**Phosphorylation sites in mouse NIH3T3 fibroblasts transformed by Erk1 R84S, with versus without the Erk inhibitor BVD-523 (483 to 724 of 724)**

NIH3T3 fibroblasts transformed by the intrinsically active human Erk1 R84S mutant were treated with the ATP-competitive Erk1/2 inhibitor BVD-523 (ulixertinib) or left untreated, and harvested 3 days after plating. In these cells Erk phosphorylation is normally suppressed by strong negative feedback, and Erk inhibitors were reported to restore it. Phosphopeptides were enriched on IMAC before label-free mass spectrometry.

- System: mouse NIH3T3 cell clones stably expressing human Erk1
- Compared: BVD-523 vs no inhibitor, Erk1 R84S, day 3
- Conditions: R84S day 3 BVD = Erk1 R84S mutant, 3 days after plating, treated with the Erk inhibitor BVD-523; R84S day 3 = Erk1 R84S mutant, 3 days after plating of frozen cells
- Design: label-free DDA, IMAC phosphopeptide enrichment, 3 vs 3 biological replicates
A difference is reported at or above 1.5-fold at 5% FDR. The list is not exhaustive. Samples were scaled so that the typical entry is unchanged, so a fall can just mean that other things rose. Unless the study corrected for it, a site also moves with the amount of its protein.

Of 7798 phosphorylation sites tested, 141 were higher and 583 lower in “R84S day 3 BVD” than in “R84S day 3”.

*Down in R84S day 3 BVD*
Symbol	Site	Protein id	Protein	Factor	Consistent replicates
Ndrg1	T375	Q62433	Protein NDRG1	2.9-fold	3/3
Marcks	S156	P26645	Myristoylated alanine-rich C-kinase substrate	2.9-fold	3/3
Zfp36	S178	P22893	mRNA decay activator protein ZFP36	2.9-fold	2/2
Eps8l2	S204	Q99K30	Epidermal growth factor receptor kinase substrate 8-like protein 2	2.9-fold	2/2
Prrc2c	T2634	Q3TLH4	Protein PRRC2C	2.9-fold	3/3
Ppfibp1	S500	Q8C8U0	Liprin-beta-1	2.9-fold	3/3
Myo9b	S1302	Q9QY06	Unconventional myosin-IXb	2.9-fold	2/2
Tns2	Y483	Q8CGB6	Tensin-2	2.9-fold	3/3
Csnk1d	S382	Q9DC28	Casein kinase I isoform delta	2.9-fold	3/3
Junb	S256	P09450	Transcription factor JunB	2.9-fold	3/3
Peak1	S901	Q69Z38	Inactive tyrosine-protein kinase PEAK1	2.9-fold	3/3
Gatad2b	S487	Q8VHR5	Transcriptional repressor p66-beta	2.9-fold	3/3
Mast2	S1194	Q60592	Microtubule-associated serine/threonine-protein kinase 2	2.9-fold	3/3
Elavl1	S202	P70372	ELAV-like protein 1	2.8-fold	3/3
Clasrp	S541	Q8CFC7	CLK4-associating serine/arginine rich protein	2.8-fold	3/3
Rps6	S236	P62754	Small ribosomal subunit protein eS6	2.8-fold	3/3
Dennd4c	S1274	A6H8H2	DENN domain-containing protein 4C	2.8-fold	2/2
Pnn	S66	O35691	Pinin	2.8-fold	3/3
Frmd6	S542	Q8C0V9	FERM domain-containing protein 6	2.8-fold	3/3
Mff	S129	Q6PCP5	Mitochondrial fission factor	2.8-fold	3/3
Tjp2	S988	Q9Z0U1	Tight junction protein 2	2.8-fold	2/2
Flii	S436	Q9JJ28	Protein flightless-1 homolog	2.8-fold	3/3
Mki67	S1587	E9PVX6	Proliferation marker protein Ki-67	2.8-fold	3/3
Nedd4l	S477	Q8CFI0	E3 ubiquitin-protein ligase NEDD4-like	2.8-fold	3/3
Lysmd2	S33	Q9D7V2	LysM and putative peptidoglycan-binding domain-containing protein 2	2.8-fold	3/3
Mff	S131	Q6PCP5	Mitochondrial fission factor	2.8-fold	3/3
Golga4	S41	Q91VW5	Golgin subfamily A member 4	2.8-fold	3/3
Frmd4a	S696	Q8BIE6	FERM domain-containing protein 4A	2.8-fold	3/3
Tpx2	S486	A2APB8	Targeting protein for Xklp2	2.8-fold	3/3
Itpr3	S1832	P70227	Inositol 1,4,5-trisphosphate-gated calcium channel ITPR3	2.8-fold	3/3
Zdhhc5	S296	Q8VDZ4	Palmitoyltransferase ZDHHC5	2.8-fold	2/2
Rps6ka3	T365	P18654	Ribosomal protein S6 kinase alpha-3	2.8-fold	2/2
Micall2	S832	Q3TN34	MICAL-like protein 2	2.8-fold	3/3
Cobll1	S1215	Q3UMF0	Cordon-bleu protein-like 1	2.8-fold	3/3
Pdap1	S176	Q3UHX2	28 kDa heat- and acid-stable phosphoprotein	2.8-fold	3/3
Wnk1	S2367	P83741	Serine/threonine-protein kinase WNK1	2.7-fold	3/3
Ddx3x	S594	Q62167	ATP-dependent RNA helicase DDX3X	2.7-fold	3/3
Kat7	T90	Q5SVQ0	Histone acetyltransferase KAT7	2.7-fold	3/3
Heatr5a	S2030	Q5PRF0	HEAT repeat-containing protein 5A	2.7-fold	3/3
Ppp2r5c	S497	Q60996	Serine/threonine-protein phosphatase 2A 56 kDa regulatory subunit gamma isoform	2.7-fold	3/3
Errfi1	S301	Q99JZ7	ERBB receptor feedback inhibitor 1	2.7-fold	3/3
Parp4	S1266	E9PYK3	Protein mono-ADP-ribosyltransferase PARP4	2.7-fold	3/3
Sec16a	S1342	E9QAT4	Protein transport protein Sec16A	2.7-fold	3/3
Cmtm4	S199	Q8CJ61	CKLF-like MARVEL transmembrane domain-containing protein 4	2.7-fold	2/2
Vamp8	T54	O70404	Vesicle-associated membrane protein 8	2.7-fold	3/3
Sec22b	S137	O08547	Vesicle-trafficking protein SEC22b	2.7-fold	3/3
Nab2	S171	Q61127	NGFI-A-binding protein 2	2.7-fold	3/3
Foxk1	S414	P42128	Forkhead box protein K1	2.7-fold	3/3
Scrib	S821	Q80U72	Protein scribble homolog	2.7-fold	3/3
Cdc42ep1	S207	Q91W92	Cdc42 effector protein 1	2.7-fold	3/3
Rab11fip5	S640	Q8R361	Rab11 family-interacting protein 5	2.7-fold	3/3
Jcad	S1234	Q5DTX6	Junctional cadherin 5-associated protein	2.7-fold	3/3
Marcks	S160	P26645	Myristoylated alanine-rich C-kinase substrate	2.7-fold	3/3
Obi1	S715	Q8K2Y0	ORC ubiquitin ligase 1	2.7-fold	3/3
Flnc	S2234	Q8VHX6	Filamin-C	2.7-fold	3/3
Prkd1	S916	Q62101	Serine/threonine-protein kinase D1	2.7-fold	3/3
Ptpn1	S335	P35821	Tyrosine-protein phosphatase non-receptor type 1	2.7-fold	3/3
Uaca	S280	Q8CGB3	Uveal autoantigen with coiled-coil domains and ankyrin repeats	2.7-fold	3/3
Fam53c	S273	Q8BXQ8	Protein FAM53C	2.7-fold	3/3
Lnpep	S80	Q8C129	Leucyl-cystinyl aminopeptidase	2.7-fold	3/3
Dock8	S452	Q8C147	Dedicator of cytokinesis protein 8	2.6-fold	3/3
Plxnb3	S1747	Q9QY40	Plexin-B3	2.6-fold	3/3
Cdca7l	S136	Q922M5	Cell division cycle-associated 7-like protein	2.6-fold	3/3
Tex2	S733	Q6ZPJ0	Testis-expressed protein 2	2.6-fold	3/3
Il16	S583	O54824	Pro-interleukin-16	2.6-fold	3/3
Chaf1a	T50	Q9QWF0	Chromatin assembly factor 1 subunit A	2.6-fold	3/3
Znf106	S881	O88466	Zinc finger protein 106	2.6-fold	2/2
Epb41l2	S86	O70318	Band 4.1-like protein 2	2.6-fold	3/3
Amfr	S542	Q9R049	E3 ubiquitin-protein ligase AMFR	2.6-fold	3/3
Nup214	S637	Q80U93	Nuclear pore complex protein Nup214	2.6-fold	3/3
Zc3h13	S211	E9Q784	Zinc finger CCCH domain-containing protein 13	2.6-fold	2/2
Hmga1	S102	P17095	High mobility group protein HMG-I/HMG-Y	2.6-fold	3/3
Mprip	S364	P97434	Myosin phosphatase Rho-interacting protein	2.6-fold	3/3
Atxn2	T710	O70305	Ataxin-2	2.6-fold	3/3
Anks1a	S903	P59672	Ankyrin repeat and SAM domain-containing protein 1A	2.6-fold	3/3
Cdk18	S109	Q04899	Cyclin-dependent kinase 18	2.6-fold	3/3
Edc4	S680	Q3UJB9	Enhancer of mRNA-decapping protein 4	2.6-fold	3/3
Cdk13	S526	Q69ZA1	Cyclin-dependent kinase 13	2.6-fold	2/2
Zranb2	S290	Q9R020	Zinc finger Ran-binding domain-containing protein 2	2.6-fold	3/3
Mta2	T534	Q9R190	Metastasis-associated protein MTA2	2.6-fold	2/2
Palld	S901	Q9ET54	Palladin	2.6-fold	3/3
Pkp4	S313	Q68FH0	Plakophilin-4	2.6-fold	3/3
Ttc14	S622	Q9CSP9	Tetratricopeptide repeat protein 14	2.6-fold	3/3
Mki67	S1000	E9PVX6	Proliferation marker protein Ki-67	2.5-fold	3/3
Rab11fip1	S158	Q9D620	Rab11 family-interacting protein 1	2.5-fold	2/2
Iqce	S374	Q6PCQ0	IQ domain-containing protein E	2.5-fold	2/2
Eps8	S658	Q08509	Epidermal growth factor receptor kinase substrate 8	2.5-fold	2/2
Sf3b1	T142	Q99NB9	Splicing factor 3B subunit 1	2.5-fold	3/3
Osbpl11	S194	Q8CI95	Oxysterol-binding protein-related protein 11	2.5-fold	3/3
Scaf1	S821	Q5U4C3	Splicing factor, arginine/serine-rich 19	2.5-fold	3/3
Arhgap21	S918	Q6DFV3	Rho GTPase-activating protein 21	2.5-fold	3/3
Map4k4	S556	P97820	Mitogen-activated protein kinase kinase kinase kinase 4	2.5-fold	3/3
Epb41l3	T409	Q9WV92	Band 4.1-like protein 3	2.5-fold	3/3
Ndrg3	S331	Q9QYF9	Protein NDRG3	2.5-fold	3/3
Zc3h11a	S132	Q6NZF1	Zinc finger CCCH domain-containing protein 11A	2.5-fold	3/3
Gigyf2	S26	Q6Y7W8	GRB10-interacting GYF protein 2	2.5-fold	3/3
Junb	S248	P09450	Transcription factor JunB	2.5-fold	3/3
Ncbp3	S563	Q8BZR9	Nuclear cap-binding protein subunit 3	2.5-fold	3/3
Mark3	S469	Q03141	MAP/microtubule affinity-regulating kinase 3	2.5-fold	3/3
Mtfr1l	S100	Q9CWE0	Mitochondrial fission regulator 1-like	2.5-fold	3/3
Ctnnd1	S352	P30999	Catenin delta-1	2.5-fold	3/3
Champ1	T593	Q8K327	Chromosome alignment-maintaining phosphoprotein 1	2.5-fold	3/3
Dock5	S1765	B2RY04	Dedicator of cytokinesis protein 5	2.5-fold	3/3
Ddx3x	S90	Q62167	ATP-dependent RNA helicase DDX3X	2.5-fold	3/3
Srsf9	S217	Q9D0B0	Serine/arginine-rich splicing factor 9	2.4-fold	3/3
Pimreg	S16	Q8BFY7	Protein PIMREG	2.4-fold	3/3
Ska3	S154	Q8C263	SKA complex subunit 3	2.4-fold	3/3
Eif4b	S424	Q8BGD9	Eukaryotic translation initiation factor 4B	2.4-fold	3/3
Fancd2	S10	Q80V62	Fanconi anemia group D2 protein homolog	2.4-fold	3/3
Adgra2	S973	Q91ZV8	Adhesion G protein-coupled receptor A2	2.4-fold	3/3
Wdr20	S432	Q9D5R2	WD repeat-containing protein 20	2.4-fold	3/3
Plcg1	S1221	Q62077	1-phosphatidylinositol 4,5-bisphosphate phosphodiesterase gamma-1	2.4-fold	3/3
Mprip	S992	P97434	Myosin phosphatase Rho-interacting protein	2.4-fold	3/3
Tnrc6b	S1793	Q8BKI2	Trinucleotide repeat-containing gene 6B protein	2.4-fold	3/3
Ncaph	S25	Q8C156	Condensin complex subunit 2	2.4-fold	3/3
Cdk11b	S234	P24788	Cyclin-dependent kinase 11B	2.4-fold	3/3
Phldb2	S383	Q8K1N2	Pleckstrin homology-like domain family B member 2	2.4-fold	3/3
Mink1	S729	Q9JM52	Misshapen-like kinase 1	2.4-fold	3/3
Smg9	S7	Q9DB90	Nonsense-mediated mRNA decay factor SMG9	2.4-fold	3/3
Reep4	S152	Q8K072	Receptor expression-enhancing protein 4	2.4-fold	3/3
Tbc1d10b	S664	Q8BHL3	TBC1 domain family member 10B	2.4-fold	3/3
Thrap3	S572	Q569Z6	Thyroid hormone receptor-associated protein 3	2.3-fold	3/3
Cdk17	S146	Q8K0D0	Cyclin-dependent kinase 17	2.3-fold	3/3
Plec	T4037	Q9QXS1	Plectin	2.3-fold	3/3
Clasp1	S1088	Q80TV8	CLIP-associating protein 1	2.3-fold	3/3
Cspg4	T2279	Q8VHY0	Chondroitin sulfate proteoglycan 4	2.3-fold	2/2
Mprip	S485	P97434	Myosin phosphatase Rho-interacting protein	2.3-fold	3/3
Nfia	S288	Q02780	Nuclear factor 1 A-type	2.3-fold	3/3
Kif21a	S855	Q9QXL2	Kinesin-like protein KIF21A	2.3-fold	3/3
Dact3	S409	Q0PHV7	Dapper homolog 3	2.3-fold	2/2
Sipa1l3	T1698	G3X9J0	Signal-induced proliferation-associated 1-like protein 3	2.3-fold	3/3
Adgrl2	S1437	Q8JZZ7	Adhesion G protein-coupled receptor L2	2.3-fold	3/3
Raver1	T469	Q9CW46	Ribonucleoprotein PTB-binding 1	2.3-fold	2/2
Cavin2	T368	Q63918	Caveolae-associated protein 2	2.3-fold	3/3
Cdca8	S175	Q8BHX3	Borealin	2.3-fold	3/3
Nelfe	S115	P19426	Negative elongation factor E	2.3-fold	3/3
Polr2a	S1836	P08775	DNA-directed RNA polymerase II subunit RPB1	2.3-fold	3/3
Xrn1	S1382	P97789	5'-3' exoribonuclease 1	2.3-fold	3/3
Grb10	S455	Q60760	Growth factor receptor-bound protein 10	2.3-fold	3/3
Nedd1	S379	P33215	Protein NEDD1	2.3-fold	3/3
Epb41l3	S428	Q9WV92	Band 4.1-like protein 3	2.3-fold	3/3
Pik3c2a	S261	Q61194	Phosphatidylinositol 4-phosphate 3-kinase C2 domain-containing subunit alpha	2.3-fold	3/3
Lbh	S63	Q9CX60	Protein LBH	2.3-fold	3/3
Pdlim1	S90	O70400	PDZ and LIM domain protein 1	2.3-fold	3/3
Foxm1	S635	O08696	Forkhead box protein M1	2.3-fold	3/3
Nav1	S93	Q8CH77	Neuron navigator 1	2.3-fold	3/3
Melk	S452	Q61846	Maternal embryonic leucine zipper kinase	2.3-fold	3/3
Agfg1	S181	Q8K2K6	Arf-GAP domain and FG repeat-containing protein 1	2.3-fold	3/3
Vipas39	S119	Q8BGQ1	Spermatogenesis-defective protein 39 homolog	2.3-fold	3/3
E2f8	S416	Q58FA4	Transcription factor E2F8	2.2-fold	2/2
Ncbp3	S410	Q8BZR9	Nuclear cap-binding protein subunit 3	2.2-fold	3/3
Bag3	S380	Q9JLV1	BAG family molecular chaperone regulator 3	2.2-fold	3/3
Tns2	S1003	Q8CGB6	Tensin-2	2.2-fold	3/3
Hmga1	T53	P17095	High mobility group protein HMG-I/HMG-Y	2.2-fold	3/3
Pi4kb	S511	Q8BKC8	Phosphatidylinositol 4-kinase beta	2.2-fold	3/3
Prrc2c	S899	Q3TLH4	Protein PRRC2C	2.2-fold	3/3
Irs2	S362	P81122	Insulin receptor substrate 2	2.2-fold	3/3
Qser1	S595	A0A338P6K9	Glutamine and serine-rich protein 1	2.2-fold	3/3
Jade1	S735	Q6ZPI0	Protein Jade-1	2.2-fold	3/3
Arhgef10	S355	Q8C033	Rho guanine nucleotide exchange factor 10	2.2-fold	3/3
Lima1	S602	Q9ERG0	LIM domain and actin-binding protein 1	2.2-fold	3/3
Braf	S135	P28028	Serine/threonine-protein kinase B-raf	2.2-fold	2/2
Pum1	S710	Q80U78	Pumilio homolog 1	2.2-fold	3/3
Fmnl3	T95	Q6ZPF4	Formin-like protein 3	2.2-fold	3/3
Rassf1	S203	Q99MK9	Ras association domain-containing protein 1	2.2-fold	3/3
Stim2	S626	P83093	Stromal interaction molecule 2	2.2-fold	3/3
Prrc2a	S1217	Q7TSC1	Protein PRRC2A	2.2-fold	3/3
Cep55	S426	Q8BT07	Centrosomal protein of 55 kDa	2.2-fold	3/3
Ncbp1	S22	Q3UYV9	Nuclear cap-binding protein subunit 1	2.2-fold	3/3
Lysmd2	S5	Q9D7V2	LysM and putative peptidoglycan-binding domain-containing protein 2	2.2-fold	3/3
Prune2	S1926	Q52KR3	Protein prune homolog 2	2.2-fold	2/2
Mcm4	S119	P49717	DNA replication licensing factor MCM4	2.2-fold	3/3
Map7d1	S368	A2AJI0	MAP7 domain-containing protein 1	2.2-fold	2/2
Rbm26	S621	Q6NZN0	RNA-binding protein 26	2.1-fold	3/3
Lrrk2	S935	Q5S006	Leucine-rich repeat serine/threonine-protein kinase 2	2.1-fold	3/3
Prrc2a	S1145	Q7TSC1	Protein PRRC2A	2.1-fold	3/3
Ccdc6	S233	D3YZP9	Coiled-coil domain-containing protein 6	2.1-fold	3/3
Map1b	S1793	P14873	Microtubule-associated protein 1B	2.1-fold	3/3
Rbm25	S672	B2RY56	RNA-binding protein 25	2.1-fold	3/3
Tnks1bp1	S1022	P58871	182 kDa tankyrase-1-binding protein	2.1-fold	3/3
Irf2bp1	S421	Q8R3Y8	Interferon regulatory factor 2-binding protein 1	2.1-fold	2/2
Brca1	S686	P48754	Breast cancer type 1 susceptibility protein homolog	2.1-fold	3/3
Rrp1b	S405	Q91YK2	Ribosomal RNA processing protein 1 homolog B	2.1-fold	3/3
Stxbp5	S760	Q8K400	Syntaxin-binding protein 5	2.1-fold	2/2
Nav3	S1248	Q80TN7	Neuron navigator 3	2.1-fold	3/3
Slc38a1	S52	Q8K2P7	Sodium-coupled neutral amino acid symporter 1	2.1-fold	3/3
Nab2	S162	Q61127	NGFI-A-binding protein 2	2-fold	3/3
Serbp1	S234	Q9CY58	SERPINE1 mRNA-binding protein 1	2-fold	3/3
Tnks1bp1	S429	P58871	182 kDa tankyrase-1-binding protein	2-fold	3/3
Aff1	S132	O88573	AF4/FMR2 family member 1	2-fold	3/3
Lnpk	S411	Q7TQ95	Endoplasmic reticulum junction formation protein lunapark	2-fold	3/3
Pdxdc1	T687	Q99K01	Pyridoxal-dependent decarboxylase domain-containing protein 1	2-fold	3/3
Pacs1	S353	Q8K212	Phosphofurin acidic cluster sorting protein 1	2-fold	3/3
Baz1b	S325	Q9Z277	Tyrosine-protein kinase BAZ1B	2-fold	3/3
Ppp1r35	S53	Q9D8C8	Protein phosphatase 1 regulatory subunit 35	2-fold	3/3
Dcp1a	S372	Q91YD3	mRNA-decapping enzyme 1A	2-fold	3/3
Nck1	S85	Q99M51	SH2/SH3 adapter protein Nck1	2-fold	3/3
Srrm2	S2075	Q8BTI8	Serine/arginine repetitive matrix protein 2	2-fold	3/3
Irs2	S1165	P81122	Insulin receptor substrate 2	2-fold	3/3
Rif1	S1565	Q6PR54	Telomere-associated protein RIF1	2-fold	3/3
Sipa1l3	S1358	G3X9J0	Signal-induced proliferation-associated 1-like protein 3	2-fold	3/3
Tlk1	S22	Q8C0V0	Serine/threonine-protein kinase tousled-like 1	2-fold	3/3
Znf106	T575	O88466	Zinc finger protein 106	2-fold	3/3
Clspn	S1265	Q80YR7	Claspin	2-fold	3/3
Rsl1d1	T399	Q8BVY0	Ribosomal L1 domain-containing protein 1	2-fold	3/3
Larp1	S751	Q6ZQ58	La-related protein 1	2-fold	3/3
Prrc2c	T2625	Q3TLH4	Protein PRRC2C	2-fold	3/3
Srrm2	S2404	Q8BTI8	Serine/arginine repetitive matrix protein 2	2-fold	3/3
Eps8	T317	Q08509	Epidermal growth factor receptor kinase substrate 8	2-fold	3/3
Fam53c	S122	Q8BXQ8	Protein FAM53C	2-fold	3/3
Arhgef12	T736	Q8R4H2	Rho guanine nucleotide exchange factor 12	2-fold	3/3
Tjap1	S537	Q9DCD5	Tight junction-associated protein 1	2-fold	3/3
Lmna	S17	P48678	Prelamin-A/C	2-fold	3/3
Smg9	S32	Q9DB90	Nonsense-mediated mRNA decay factor SMG9	2-fold	3/3
Rab11fip1	S358	Q9D620	Rab11 family-interacting protein 1	2-fold	3/3
Gapvd1	S566 and/or S569	Q6PAR5	GTPase-activating protein and VPS9 domain-containing protein 1	1.9-fold	3/3
Q6PIU9	S174	Q6PIU9	Uncharacterized protein FLJ45252 homolog	1.9-fold	3/3
Nufip2	S626	Q5F2E7	FMR1-interacting protein NUFIP2	1.9-fold	3/3
Add1	T614	Q9QYC0	Alpha-adducin	1.9-fold	3/3
Ap2m1	T156	P84091	AP-2 complex subunit mu	1.9-fold	3/3
Larp1	S743	Q6ZQ58	La-related protein 1	1.9-fold	3/3
Micall2	S143	Q3TN34	MICAL-like protein 2	1.9-fold	3/3
Frs2	S365	Q8C180	Fibroblast growth factor receptor substrate 2	1.9-fold	3/3
Pak4	S257	Q8BTW9	Serine/threonine-protein kinase PAK 4	1.9-fold	3/3
Lrrc8c	S212	Q8R502	Volume-regulated anion channel subunit LRRC8C	1.9-fold	3/3
Bcl9l	S102	Q67FY2	B-cell CLL/lymphoma 9-like protein	1.9-fold	3/3
Nab2	S159	Q61127	NGFI-A-binding protein 2	1.9-fold	3/3
Mprip	S289	P97434	Myosin phosphatase Rho-interacting protein	1.9-fold	3/3
Slc38a1	S56	Q8K2P7	Sodium-coupled neutral amino acid symporter 1	1.9-fold	3/3
Psip1	T141	Q99JF8	PC4 and SFRS1-interacting protein	1.9-fold	3/3
Polr1f	T226	Q78WZ7	DNA-directed RNA polymerase I subunit RPA43	1.9-fold	3/3
Med1	S1403	Q925J9	Mediator of RNA polymerase II transcription subunit 1	1.8-fold	3/3
Maf1	S75	Q9D0U6	Repressor of RNA polymerase III transcription MAF1 homolog	1.8-fold	3/3
Chd8	S1422	Q09XV5	Chromodomain-helicase-DNA-binding protein 8	1.8-fold	3/3
Wrnip1	T116	Q91XU0	ATPase WRNIP1	1.8-fold	3/3
Lrrc8c	S215	Q8R502	Volume-regulated anion channel subunit LRRC8C	1.8-fold	3/3
Dbnl	S291	Q62418	Drebrin-like protein	1.8-fold	3/3
E2f8	S71	Q58FA4	Transcription factor E2F8	1.8-fold	3/3
Sipa1l3	S140	G3X9J0	Signal-induced proliferation-associated 1-like protein 3	1.8-fold	3/3
Macf1	S6923	Q9QXZ0	Microtubule-actin cross-linking factor 1, isoforms 1/2/3/4	1.8-fold	3/3
Bnip2	S114	O54940	BCL2/adenovirus E1B 19 kDa protein-interacting protein 2	1.7-fold	3/3
Add1	T610	Q9QYC0	Alpha-adducin	1.7-fold	3/3